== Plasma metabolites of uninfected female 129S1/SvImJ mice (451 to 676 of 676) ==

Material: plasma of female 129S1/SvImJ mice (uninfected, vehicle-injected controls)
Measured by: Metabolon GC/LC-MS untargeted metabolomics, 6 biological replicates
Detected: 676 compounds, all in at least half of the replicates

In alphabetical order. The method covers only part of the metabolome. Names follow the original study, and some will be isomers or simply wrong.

N-Acetylneuraminic acid
N-Acetylphenylalanine
N-Acetylputrescine [detected in 5 of 6]
N-Acetylserine
N-Acetyltaurine
N-Acetylthreonine
N-Acetyltryptophan
N-Acetyltyrosine
N-Acetylvaline
N-delta-Acetylornithine
N-Formylanthranilic acid [detected in 5 of 6]
N-Formylmethionine
N-Formylphenylalanine [detected in 3 of 6]
N-Glycolylneuraminic acid [detected in 5 of 6]
N-Linoleoyltaurine (tentative)
N-Methylpipecolic acid [detected in 3 of 6]
N-Methylproline
N-Monomethylarginine
N-Oleoyltaurine [detected in 5 of 6]
N-Palmitoyltaurine [detected in 4 of 6]
N-Stearoyltaurine
N1-Acetylspermidine
N1-Methyl-2-pyridone-5-carboxamide
N2,N2-Dimethylguanosine
N2,N5-Diacetylornithine
N2,N6-Diacetyllysine
N4-Acetylcytidine
N6,N6,N6-Trimethyllysine
N6,N6-Dimethyllysine [detected in 3 of 6]
N6-Acetyllysine
N6-Carbamoylthreonyladenosine
N6-Methyllysine
N6-Succinyladenosine [detected in 4 of 6]
Nicotinamide
Nicotinamide N-oxide
Nicotinamide riboside [detected in 5 of 6]
Nicotinic acid riboside
Nonadecanedioic acid [detected in 5 of 6]
Nonadecanoic acid
O-Sulfotyrosine
Octadecadienedioic acid (tentative)
Octadecanedioic acid
Octadecenedioic acid (tentative)
Oleic acid or Vaccenic acid
Oleoyl ethanolamide
Ornithine
Orotic acid
Orotidine
Palmitic acid
Palmitoleic acid
Palmitoyl ethanolamide
Pantothenic acid
PC 14:0/16:0
PC 14:0/20:4 (tentative)
PC 16:0/16:0
PC 16:0/16:1 (tentative)
PC 16:0/18:0
PC 16:0/18:1
PC 16:0/18:2
PC 16:0/18:3 (tentative)
PC 16:0/20:4
PC 16:0/22:6
PC 16:1/18:2 (tentative)
PC 16:1/18:3 (tentative)
PC 18:0/18:1
PC 18:0/18:2 (tentative)
PC 18:0/20:4
PC 18:0/22:6
PC 18:1/18:2 (tentative)
PC 18:1/22:6 (tentative)
PC 18:2/18:2
PC 18:2/18:3 (tentative)
PC 18:2/20:4 (tentative)
PC P-16:0/16:0 (tentative)
PC P-16:0/18:1 (tentative)
PC P-16:0/18:2 (tentative)
PC P-16:0/20:4 (tentative)
PE 16:0/16:0 (tentative)
PE 16:0/18:1
PE 16:0/18:2
PE 16:0/20:4 (tentative)
PE 16:0/22:6 (tentative)
PE 18:0/18:1
PE 18:0/18:2 (tentative)
PE 18:0/20:4
PE 18:0/22:6 (tentative)
PE 18:1/18:2 (tentative)
PE 18:1/20:4 (tentative)
PE 18:1/22:6 (tentative)
PE 18:2/18:2 (tentative)
PE 18:2/20:4 (tentative)
PE P-16:0/18:1 (tentative)
PE P-16:0/18:2 (tentative)
PE P-16:0/20:4 (tentative)
PE P-18:0/18:2 (tentative)
PE P-18:0/20:4 (tentative)
Pentadecanoic acid
PG 18:0/18:1 [detected in 4 of 6]
Phenol glucuronide
Phenol sulfate
Phenylacetic acid
Phenylacetylcarnitine [detected in 4 of 6]
Phenylacetylglycine
Phenylalanine
Phenyllactic acid
Phenylpyruvic acid
Phosphate
Phosphocholine
Phosphoethanolamine
PI 16:0/18:1 (tentative)
PI 16:0/18:2
PI 16:0/20:4 (tentative)
PI 18:0/18:2
PI 18:0/20:4
PI 18:1/20:4 (tentative)
Picolinic acid
Pimelic acid
Pimeloylcarnitine or 3-Methyladipoylcarnitine
Pipecolic acid
Pro-Hyp-Pro
Proline
Propionylglycine [detected in 3 of 6]
Pseudouridine
Putrescine
Pyridoxal
Pyridoxamine
Pyroglutamic acid
Pyroglutamine (tentative) [detected in 5 of 6]
Pyrraline [detected in 4 of 6]
Pyruvic acid
Quinolinic acid [detected in 4 of 6]
Retinal
Retinol
Ribitol [detected in 5 of 6]
Riboflavin
Ribonic acid
Ribulonic acid or Xylulonic acid (tentative) [detected in 3 of 6]
S-Adenosylhomocysteine
S-Methylcysteine
S-Methylglutathione
S-Sulfocysteine
Salicylic acid
Salicyluric acid [detected in 3 of 6]
Sarcosine
Sebacic acid
Serine
Serotonin
SM 18:0;O2/14:0 (tentative) [detected in 3 of 6]
SM 18:0;O2/16:0 (tentative)
SM 18:0;O2/22:0 (tentative)
SM 18:1;O2/16:0;O (tentative)
SM 18:1;O2/18:0
SM 18:1;O2/20:2 or SM 18:2;O2/20:1 or SM 16:1;O2/22:2 (tentative)
SM 18:1;O2/22:0 (tentative)
SM 18:1;O2/23:0 (tentative)
SM 18:1;O2/24:0
SM 18:2;O2/18:1 (tentative)
SM 18:2;O2/23:1 (tentative)
SM 18:2;O2/24:2 (tentative)
SM 31:1;O2 (tentative)
SM 32:1;O2 (tentative)
SM 32:2;O2 (tentative)
SM 33:1;O2 (tentative)
SM 34:1;O2
SM 34:2;O2 (tentative)
SM 35:1;O2
SM 36:0;O2 (tentative)
SM 36:2;O2
SM 37:1;O2 (tentative)
SM 38:0;O2 (tentative)
SM 38:1;O2 (tentative)
SM 38:2;O2 (tentative)
SM 39:1;O2 (tentative)
SM 39:2;O2 (tentative)
SM 40:2;O2 (tentative)
SM 40:3;O2 (tentative)
SM 41:2;O2 (tentative)
SM 42:2;O2 (tentative)
SM 42:3;O2 (tentative)
SM 43:1;O2 (tentative)
Spermidine
Sphingadienine [detected in 5 of 6]
Sphinganine
Sphinganine 1-phosphate
Sphingosine
Sphingosine 1-phosphate
Stachydrine
Stearic acid
Stearidonic acid
Stearoyl ethanolamide
Suberic acid
Succinic acid
Succinylcarnitine [detected in 5 of 6]
Sulfate (tentative)
Taurine
Taurochenodeoxycholic acid
Taurocholic acid
Taurodeoxycholic acid
Taurohyodeoxycholic acid
Tauromuricholic acid
Tauroursodeoxycholic acid
Tetradecadienedioic acid (tentative)
Tetradecanedioic acid
Thiamine
Thioproline
Threonic acid
Threonine
Thymidine
Thymine [detected in 5 of 6]
Thyroxine [detected in 5 of 6]
Tiglylcarnitine
Tiglylglycine
trans-4-Hydroxyproline
Trigonelline
Trimethylamine N-oxide
Tryptophan
Tyrosine
Uracil
Urea
Uric acid
Uridine
Ursocholic acid
Valerylglycine
Valine
Xanthosine
Xanthurenic acid